Ile-Val-Arg

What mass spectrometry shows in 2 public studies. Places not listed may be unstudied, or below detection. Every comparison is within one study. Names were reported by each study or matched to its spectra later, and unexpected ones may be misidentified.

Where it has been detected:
• cecal contents (Mus musculus) | 1 study
• large intestine contents (Mus musculus) | 1 study
• large intestine contents (Mus musculus with Eggerthella lenta) | 1 study
• small intestine contents (Mus musculus) | 1 study
• small intestine contents (Mus musculus with Eggerthella lenta) | 1 study
• small intestine lumen (microbial community with Homo sapiens) | 1 study
• stool (microbial community with Homo sapiens) | 1 study